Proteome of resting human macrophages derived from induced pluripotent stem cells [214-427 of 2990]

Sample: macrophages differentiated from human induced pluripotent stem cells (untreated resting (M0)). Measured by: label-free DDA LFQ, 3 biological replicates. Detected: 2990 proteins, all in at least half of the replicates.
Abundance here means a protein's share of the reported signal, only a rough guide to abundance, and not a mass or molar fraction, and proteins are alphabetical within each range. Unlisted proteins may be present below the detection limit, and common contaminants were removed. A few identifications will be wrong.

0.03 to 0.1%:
AARS1 [P49588]; ACAA2 [P42765]; ACADM [P11310]; ACAT1 [P24752]; ACLY [P53396]; ACSL1 [P33121]; AHCY [P23526]; AIFM1 [O95831]; AKR1A1 [P14550]; AKR1B1 [P15121]; ALCAM [Q13740]; ALDH1A2 [O94788]; ANP32A [P39687]; AP1B1 [Q10567]; APEX1 [P27695]; APMAP [Q9HDC9]; APOBR [Q0VD83]; APOE [P02649]; ARHGAP25 [P42331]; ARPC5 [O15511]; ASAH1 [Q13510]; ATP2A2 [P16615].
ATP5F1C [P36542]; ATP5PO [P48047]; ATP6V0A1 [Q93050]; ATP6V0D1 [P61421]; ATP6V1B2 [P21281]; ATP6V1E1 [P36543]; BLVRB [P30043]; CAND1 [Q86VP6]; CAPN1 [P07384]; CAPZA1 [P52907]; CAPZA2 [P47755]; CAT [P04040]; CCT3 [P49368]; CCT4 [P50991]; CCT5 [P48643]; CCT6A [P40227]; CCT7 [Q99832]; CD36 [P16671]; COPA [P53621]; COX4I1 [P13073]; CS [O75390]; CTSS [P25774].
CTSZ [Q9UBR2]; CYBB [P04839]; CYFIP1 [Q7L576]; DARS1 [P14868]; DDX39B [Q13838]; DDX3X [O00571]; DDX5 [P17844]; DECR1 [Q16698]; DHX9 [Q08211]; DLD [P09622]; DLST [P36957]; DNM2 [P50570]; DPP4 [P27487]; EEF1B2 [P24534]; EEF1D [P29692]; EFHD2 [Q96C19]; EHD4 [Q9H223]; EIF3A [Q14152]; EIF4G1 [Q04637]; EIF5A/EIF5AL1/EIF5A2 [P63241]; EPB41L3 [Q9Y2J2]; EPRS1 [P07814].
ERP29 [P30040]; ETFA [P13804]; EVL [Q9UI08]; EZR [P15311]; FBP1 [P09467]; FH [P07954]; FKBP1A [P62942]; FLNB [O75369]; FTH1 [P02794]; GAA [P10253]; GALM [Q96C23]; GATD3 [P0DPI2]; GNB1 [P62873]; GNPDA1 [P46926]; GOT2 [P00505]; GPX1 [P07203]; HADH [Q16836]; HMGB1/HMGB1P1 [P09429]; HNRNPA0 [Q13151]; HNRNPA3 [P51991]; HNRNPD [Q14103]; HNRNPH1 [P31943].
HNRNPL [P14866]; HNRNPR [O43390]; HSPA4 [P34932]; HYOU1 [Q9Y4L1]; ILF3 [Q12906]; ITGAM [P11215]; ITGAX [P20702]; ITGB1 [P05556]; KCTD12 [Q96CX2]; KPNB1 [Q14974]; LGALS9 [O00182]; LONP1 [P36776]; LRP1 [Q07954]; LRPPRC [P42704]; MARCKS [P29966]; MT-CO2 [P00403]; MTHFD1 [P11586]; MYL12A/MYL12B/MYL9 [P19105]; MYO1E [Q12965]; MYOF [Q9NZM1]; NAGK [Q9UJ70]; NCKAP1L [P55160].
NES [P48681]; NIBAN2 [Q96TA1]; NNT [Q13423]; NPC2 [P61916]; NPEPPS [P55786]; NSF [P46459]; OGDH [Q02218]; PA2G4 [Q9UQ80]; PABPC1/PABPC3 [P11940]; PAK2 [Q13177]; PARK7 [Q99497]; PARP1 [P09874]; PC [P11498]; PCBP1 [Q15365]; PCK2 [Q16822]; PDCD6IP [Q8WUM4]; PDXK [O00764]; PEPD [P12955]; PFKL [P17858]; PGM2 [Q96G03]; PI4K2A [Q9BTU6]; PLEKHO2 [Q8TD55].
PLIN3 [O60664]; PNP [P00491]; PPP2R1A [P30153]; PRDX3 [P30048]; PRDX5 [P30044]; PRKCSH [P14314]; PRKDC [P78527]; PSMA1 [P25786]; PTBP1 [P26599]; PTMA [P06454]; PTPRC [P08575]; PYGL [P06737]; RAB11B/RAB11A [Q15907]; RAB5C [P51148]; RAB6A [P20340]; RAC2 [P15153]; RBMX [P38159]; RELA [Q04206]; RNPEP [Q9H4A4]; RPL10A [P62906]; RPL11 [P62913]; RPL12 [P30050].
RPL13 [P26373]; RPL18 [Q07020]; RPL21 [P46778]; RPL23 [P62829]; RPL23A [P62750]; RPL26 [P61254]; RPL27 [P61353]; RPL27A [P46776]; RPL35A [P18077]; RPL5 [P46777]; RPL8 [P62917]; RPLP0 [P05388]; RPLP2 [P05387]; RPN2 [P04844]; RPS11 [P62280]; RPS13 [P62277]; RPS14 [P62263]; RPS16 [P62249]; RPS18 [P62269]; RPS19 [P39019]; RPS2 [P15880]; RPS20 [P60866].
RPS25 [P62851]; RPS4X [P62701]; RPS6 [P62753]; RPS7 [P62081]; RPS8 [P62241]; RPSA [P08865]; S100A4 [P26447]; SDCBP [O00560]; SEPTIN2 [Q15019]; SEPTIN9 [Q9UHD8]; SERBP1 [Q8NC51]; SERPINB1 [P30740]; SERPINB6 [P35237]; SERPINH1 [P50454]; SET [Q01105]; SFPQ [P23246]; SFXN3 [Q9BWM7]; SHMT2 [P34897]; SLC25A5 [P05141]; SND1 [Q7KZF4]; SNX2 [O60749]; STOM [P27105].
TCIRG1 [Q13488]; TCP1 [P17987]; TPT1 [P13693]; TXN [P10599]; TXNRD1 [Q16881]; UQCRC1 [P31930]; VAPA [Q9P0L0]; VARS1 [P26640]; VASP [P50552]; VCL [P18206]; VDAC3 [Q9Y277]; VWA5A [O00534]; WARS1 [P23381]; XRCC5 [P13010]; XRCC6 [P12956]; YWHAB [P31946].